## Ubiquitin carboxyl-terminal hydrolase (OsJ_15669) in Oryza sativa

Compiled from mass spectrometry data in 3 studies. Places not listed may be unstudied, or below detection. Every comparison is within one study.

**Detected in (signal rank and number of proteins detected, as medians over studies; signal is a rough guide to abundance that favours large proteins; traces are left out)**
  seed	no. 1300 of 6000 (1 study)
  cultured cells	no. 760 of 1900 (1 study)
  leaf	no. 2200 of 7700 (2 studies, 2000 to 2300)

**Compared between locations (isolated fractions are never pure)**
  seed vs leaf — Oryza sativa — 2.3× higher (n=3)